# Lamc1 (Laminin subunit gamma-1), Mus musculus [P02468] (entries 1 to 217 of 435)

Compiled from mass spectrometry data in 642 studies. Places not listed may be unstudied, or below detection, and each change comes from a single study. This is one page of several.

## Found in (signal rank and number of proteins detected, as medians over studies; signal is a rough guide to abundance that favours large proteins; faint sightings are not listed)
  glomeruli | #39 of 9700 (1 study)
  kidney glomerulus | #41 of 8800 (1 study)
  lung fibroblasts | #69 of 7100 (1 study)
  middle cerebral artery | #29 of 1100 (1 study)
  sciatic nerve | #75 of 6400 (5 studies, 18 to 90)
  forebrain | #90 of 7600 (1 study)
  intestinal smooth muscle | #42 of 960 (1 study)
  flexor digitorum brevis muscle | #59 of 1700 (1 study)
  dorsal root ganglion | #130 of 7900 (3 studies, 100 to 150)
  glomerulus | #100 of 4200 (5 studies, 9 to 140)
  visceral adipose tissue | #130 of 6300 (2 studies, 78 to 180)
  lung tumor | #130 of 5500 (1 study)
  subcutaneous adipose tissue | #140 of 6200 (2 studies, 72 to 210)
  mesangial cells | #110 of 3500 (1 study)
  epididymal white adipose tissue | #130 of 4800 (5 studies, 42 to 180)
  gonadal white adipose tissue | #67 of 1000 (1 study)
  submandibular gland | #140 of 3900 (1 study)
  diaphragm | #180 of 6100 (1 study)
  muscle | #140 of 3500 (2 studies, 120 to 160)
  glomerular endothelial cells | #150 of 4000 (1 study)
  muscle satellite cells | #120 of 2700 (1 study)
  small mesenteric artery | #80 of 1100 (1 study)
  cerebral microvessels | #130 of 2300 (1 study)
  back skin dermis | #120 of 1900 (1 study)
  cornea (Mus musculus with Homo sapiens) | #92 of 830 (1 study)
  cecum | #210 of 4200 (1 study)
  intestinal organoids | #240 of 5300 (2 studies, 180 to 300)
  thoracic aorta | #220 of 4400 (2 studies, 150 to 290)
  gonadal adipose tissue | #280 of 6400 (1 study)
  aortic root | #170 of 2400 (1 study)
  sublingual gland | #230 of 3900 (1 study)
  cortical neurons (Mus musculus with West Nile virus) | #260 of 4800 (1 study)
  heart | #220 of 3400 (38 studies, middle half 110 to 380)
  heart left ventricle | #180 of 2200 (7 studies, 37 to 320)
  right ventricle | #270 of 4800 (4 studies, 210 to 330)
  cardiac outflow tract | #310 of 6200 (1 study)
  extensor digitorum longus muscle | #240 of 3400 (2 studies, 110 to 360)
  intestinal crypt (Paneth cell-enriched) | #130 of 1000 (1 study)
  intestinal villus | #130 of 1000 (1 study)
  lung endothelial cells | #120 of 900 (1 study)
  left ventricle | #280 of 4700 (6 studies, 100 to 370)
  subcutaneous white adipose tissue | #320 of 6100 (3 studies, 270 to 540)
  spinal cord neural stem cells | #310 of 5400 (1 study)
  adipose tissue | #350 of 6500 (1 study)
  gonadal white adipocytes | #390 of 7600 (1 study)
  mammary xenograft tumor (Homo sapiens with Mus musculus) | #410 of 8100 (1 study)
  heart infarct border zone | #240 of 2900 (1 study)
  MH22a cells | #380 of 6300 (1 study)
  lung | #350 of 5000 (21 studies, middle half 180 to 770)
  cecal submucosal edema | #230 of 2100 (1 study)
  cardiomyocytes | #220 of 1800 (3 studies, 76 to 300)
  LLC cells | #390 of 5500 (1 study)
  ear dermis | #240 of 2000 (1 study)
  skeletal muscle fibers | #210 of 1500 (3 studies, 120 to 300)
  triceps brachii muscle | #250 of 2000 (1 study)
  right atrium | #420 of 5500 (2 studies, 240 to 600)
  aorta | #300 of 2800 (6 studies, 120 to 930)
  amniotic fluid | #130 of 530 (1 study)
  podocytes | #430 of 5500 (2 studies, 90 to 760)
  tendon | #320 of 3000 (2 studies, 270 to 370)
  superior mesenteric artery | #290 of 2400 (1 study)
  ML-1 cells | #500 of 7000 (1 study)
  primary neurons | #570 of 9200 (1 study)
  kidney tubules | #470 of 6100 (2 studies, 450 to 480)
  brown adipose tissue | #370 of 3800 (12 studies, middle half 240 to 560)
  colon | #350 of 3300 (12 studies, middle half 260 to 760)
  left atrium | #470 of 5300 (2 studies, 310 to 640)
  aortic arch | #290 of 1900 (2 studies, 190 to 400)
  colon (Mus musculus with Citrobacter rodentium) | #460 of 4700 (1 study)
  skeletal muscle | #380 of 3200 (16 studies, middle half 190 to 620)
  embryo | #520 of 5700 (1 study)
  muscle-tendon junction | #400 of 3400 (1 study)
  soleus muscle | #360 of 2700 (9 studies, middle half 350 to 470)
  nucleus pulposus | #470 of 4300 (1 study)
  stomach | #640 of 7700 (3 studies, 510 to 860)
  alveolar type 2 cells | #450 of 3700 (1 study)
  ovary | #610 of 6900 (2 studies, 380 to 840)
  lacrimal gland | #280 of 1500 (1 study)
  jejunum | #550 of 5400 (3 studies, 370 to 640)
  posterior presomitic mesoderm | #660 of 7400 (1 study)
  proximal colon | #610 of 5900 (1 study)
  back skin | #480 of 3600 (1 study)
  gastrocnemius muscle | #390 of 2300 (8 studies, middle half 340 to 490)
  cornea | #260 of 1000 (2 studies, 120 to 400)
  intestine | #650 of 6000 (4 studies, 280 to 1000)
  blastocyst | #570 of 4400 (3 studies, 230 to 4200)
  tibialis anterior muscle | #380 of 1900 (4 studies, 240 to 460)
  E0771 cells | #690 of 6000 (1 study)
  thalamus | #840 of 8800 (1 study)
  pancreas | #750 of 7000 (3 studies, 520 to 900)
  MEF cells | #650 of 5100 (1 study)
  distal colon | #700 of 6000 (1 study)
  CGR8 cells | #710 of 6000 (1 study)
  forepaw | #560 of 3500 (1 study)
  plantaris muscle | #160 of 300 (1 study)
  paw skin | #790 of 6900 (2 studies, 790 to 800)
  renal proximal tubule cells | #450 of 2000 (1 study)
  embryo head | #860 of 7400 (1 study)
  embryonic heart ventricle | #230 of 500 (1 study)
  somites | #900 of 7500 (1 study)
  anterior presomitic mesoderm | #900 of 7500 (1 study)
  pericytes | #740 of 5000 (1 study)
  cortical astrocytes | #870 of 6500 (1 study)
  lung neutrophils | #670 of 3800 (1 study)
  cerebrospinal fluid | #430 of 1500 (6 studies, 290 to 510)
  quadriceps muscle | #630 of 3100 (3 studies, 93 to 720)
  skeletal muscle endothelial cells | #330 of 810 (1 study)
  large intestine | #1000 of 7300 (1 study)
  hepatoma cells | #1200 of 8600 (1 study)
  kidney | #950 of 5500 (22 studies, middle half 430 to 1400)
  pulmonary artery smooth muscle cells | #610 of 2200 (1 study)
  head | #1000 of 5800 (1 study)
  fibroblasts | #1100 of 6400 (2 studies, 630 to 1500)
  Pfa1 cells | #900 of 4100 (1 study)
  rectus femoris muscle | #750 of 2700 (1 study)
  TtT/GF cells | #640 of 2000 (1 study)
  embryonic stem cells | #1000 of 5000 (25 studies, middle half 780 to 1400)
  small intestine | #1100 of 6000 (2 studies, 980 to 1300)
  skin | #760 of 2600 (4 studies, 140 to 900)
  spinal cord | #860 of 3300 (3 studies, 630 to 970)
  frontal cortex | #1100 of 5400 (2 studies, 56 to 2200)
  skin fibroblasts | #1100 of 5400 (1 study)
  neuroblastoma tumor | #1400 of 8200 (2 studies, 1300 to 1500)
  ileum | #620 of 1600 (3 studies, 99 to 640)
  medial prefrontal cortex | #790 of 2400 (1 study)
  gastruloids | #1200 of 5000 (1 study)
  abscess interface (Mus musculus with Staphylococcus aureus) | #770 of 2200 (1 study)
  lens | #910 of 3100 (2 studies, 610 to 1200)
  heart endothelial cells | #480 of 820 (1 study)
  pluripotent stem cells | #1400 of 7000 (1 study)
  prefrontal cortex | #1300 of 5600 (4 studies, 580 to 1400)
  prostate | #970 of 3100 (2 studies, 860 to 1100)
  primary myoblasts | #1200 of 5000 (2 studies, 240 to 2200)
  ascites | #670 of 1500 (2 studies, 640 to 700)
  brain endothelial cells | #1100 of 3700 (6 studies, 72 to 1300)
  kidney cortex | #740 of 1700 (2 studies, 680 to 800)
  brain | #1400 of 5500 (36 studies, middle half 810 to 2300)
  blood plasma | #610 of 1100 (3 studies, 190 to 720)
  circle of Willis | #1200 of 4000 (1 study)
  cortical neurons | #1500 of 6000 (5 studies, 170 to 4700)
  iKras PDAC cells | #1400 of 5100 (1 study)
  pancreatic cancer cells | #1600 of 7100 (1 study)
  pancreatic epithelial cells | #1400 of 5400 (1 study)
  cerebral cortex | #1300 of 4800 (12 studies, middle half 980 to 2400)
  neural retina | #1500 of 6200 (2 studies, 1100 to 2000)
  thymus | #1700 of 7900 (2 studies, 1600 to 1900)
  testis | #1600 of 6600 (6 studies, 510 to 2800)
  neural progenitor cells | #1400 of 4600 (2 studies, 280 to 2400)
  embryonic fibroblasts | #1500 of 5500 (23 studies, middle half 1100 to 1700)
  CLU177 cells | #1300 of 4100 (1 study)
  astrocytes | #1700 of 6800 (2 studies, 780 to 2500)
  NSC-34 cells | #1600 of 6300 (1 study)
  saliva | #970 of 2200 (1 study)
  kidney abscess (Mus musculus with Staphylococcus aureus) | #950 of 2100 (1 study)
  hepatocellular carcinoma tumor | #690 of 1100 (1 study)
  liver endothelial cells | #1400 of 4100 (1 study)
  intestinal crypts | #1300 of 3800 (2 studies, 140 to 2500)
  liver sinusoidal endothelial cells | #1800 of 6500 (1 study)
  cerebellum | #1700 of 6000 (7 studies, 970 to 3200)
  tenocytes | #1800 of 6200 (1 study)
  NCU10K cells | #1400 of 3600 (1 study)
  cortical cultures | #1200 of 2700 (2 studies, 110 to 2200)
  retina | #1500 of 4400 (7 studies, 420 to 3200)
  striatum | #1800 of 6100 (6 studies, 530 to 4600)
  mIMCD-3 cells | #1600 of 5100 (2 studies, 1600 to 1700)
  neural stem cells | #1900 of 6500 (2 studies, 750 to 3100)
  hippocampal graft (Homo sapiens with Mus musculus) | #2100 of 7600 (1 study)
  blood myeloid cells | #1900 of 6000 (1 study)
  cortical GFP-negative cells | #1500 of 3900 (2 studies, 1400 to 1600)
  cochlea | #880 of 1300 (1 study)
  3T3-L1 adipocytes | #1300 of 3000 (1 study)
  cortex | #1600 of 4200 (1 study)
  NIH-3T3 cells | #1700 of 4600 (8 studies, middle half 790 to 2000)
  GT1-7 cells | #1500 of 3700 (1 study)
  C2C12 cells | #2000 of 6100 (2 studies, 1300 to 2700)
  MPC3 cells | #1300 of 2500 (1 study)
  microglia | #2000 of 6000 (5 studies, 46 to 3800)
  lung tumor-derived cells | #1100 of 1800 (1 study)
  liver | #2100 of 5700 (49 studies, middle half 1300 to 3100)
  N9 microglia | #2200 of 6300 (1 study)
  hippocampus | #1900 of 4800 (30 studies, middle half 1500 to 2400)
  mini-oocytes | #2200 of 6000 (1 study)
  tail tendon | #1400 of 2300 (1 study)
  C2C12 myotubes | #2100 of 5400 (2 studies, 2000 to 2200)
  KP-1 cells | #1700 of 3600 (1 study)
  spinal cord stem cell cultures | #2600 of 7700 (1 study)
  lymph node fibroblastic reticular cells | #1500 of 2800 (1 study)
  hypothalamus | #2300 of 6300 (5 studies, 1200 to 4600)
  pancreatic cancer organoids | #2100 of 5100 (1 study)
  cortical thymic epithelial cells | #1600 of 2900 (1 study)
  muscle stem cells | #2400 of 5900 (2 studies, 29 to 4800)
  neocortex | #2300 of 5100 (1 study)
  spleen | #2800 of 7800 (8 studies, middle half 1300 to 4500)
  Neuro-2a cells | #2700 of 6900 (3 studies, 1800 to 2700)
  olfactory bulb | #2000 of 3600 (3 studies, 1200 to 2100)
  bEnd.3 cells | #2400 of 5300 (2 studies, 2200 to 2600)
  lung adenocarcinoma cells | #2500 of 5500 (1 study)
  granulosa cells | #1900 of 3200 (1 study)
  Th17 cells | #2700 of 6000 (1 study)
  pancreatic islets | #3000 of 7200 (4 studies, 960 to 3700)
  hippocampal CA pyramidal cell layer | #2200 of 3800 (1 study)
  peritoneal exudate cells | #2500 of 4700 (1 study)
  hippocampal neurons | #3000 of 7300 (2 studies, 860 to 5200)
  peritoneal mast cells | #2400 of 4700 (1 study)
  KPK cells | #2200 of 3700 (1 study)
  sperm | #2500 of 4600 (2 studies, 2300 to 2700)
  dentate gyrus granule cell layer | #2300 of 3700 (1 study)
  reprogrammed hepatocytes | #2400 of 3800 (1 study)
  ventral tegmental area | #2200 of 3200 (1 study)
  retinal progenitor cells | #2700 of 4700 (1 study)
  CD4+ T cells | #3400 of 7200 (2 studies, 2600 to 4300)
  LM3 cells | #3100 of 5800 (1 study)
  B16-F10 cells | #3500 of 7400 (1 study)
  bone marrow | #3700 of 7600 (2 studies, 3300 to 4000)
  AML12 cells | #3200 of 5800 (2 studies, 2700 to 3700)
  colon epithelium (Mus musculus with Citrobacter rodentium) | #3400 of 6300 (1 study)
  immortalized bone marrow-derived macrophages | #3100 of 5100 (1 study)